== LOC413792 Nucleoprotein TPR isoform X1 in Apis mellifera ==

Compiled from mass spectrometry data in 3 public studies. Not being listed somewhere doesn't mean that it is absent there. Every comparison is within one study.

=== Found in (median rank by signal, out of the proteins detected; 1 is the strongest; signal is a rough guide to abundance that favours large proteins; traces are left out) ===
- venom | no. 220 of 450 (1 study)
- whole body | no. 720 of 1700 (1 study)
- sperm | no. 1300 of 3400 (1 study)